## Ketogenic LCT-MCT diet versus control diet in A375 melanoma xenograft tumors in mice

A375 is a BRAF-mutant human melanoma line. It was grown as xenografts in immunocompromised mice that were then fed either a control diet or a ketogenic diet. The ketogenic diet combined long-chain triglycerides with C8 and C10 medium-chain triglycerides, which the liver converts readily into ketone bodies. Whole tumors were profiled with a targeted small-molecule panel.

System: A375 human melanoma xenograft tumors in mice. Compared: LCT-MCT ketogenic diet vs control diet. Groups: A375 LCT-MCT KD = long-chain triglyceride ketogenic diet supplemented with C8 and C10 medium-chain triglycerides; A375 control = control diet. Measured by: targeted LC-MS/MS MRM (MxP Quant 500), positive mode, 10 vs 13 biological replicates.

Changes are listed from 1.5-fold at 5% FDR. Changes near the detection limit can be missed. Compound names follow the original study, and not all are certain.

Of 69 compounds compared, 10 were higher and 4 lower in “A375 LCT-MCT KD” than in “A375 control”.

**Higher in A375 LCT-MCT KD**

| Name | Fold |
| --- | --- |
| 3-Aminobutyric acid | 58× |
| Taurocholic acid | 8.7× |
| Tauromuricholic acid | 8.3× |
| 1-Methylhistidine | 3.4× |
| Taurodeoxycholic acid | 3× |
| Phenylacetylglycine | 2.6× |
| Betaine | 2.4× |
| 3-Methylhistidine | 2.1× |
| FA 20:2 | 2.1× |
| Linoleic acid | 1.6× |

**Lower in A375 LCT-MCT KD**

| Name | Fold |
| --- | --- |
| Valine | 1.6× |
| Isoleucine | 1.6× |
| Leucine | 1.5× |
| 2-Aminoadipic acid | 1.5× |

Rises in 3-aminobutyric acid, taurocholic and tauromuricholic acid, and the methylhistidines come with modest falls in the branched-chain amino acids valine, leucine and isoleucine. The bile acids most likely come from blood within the tumor.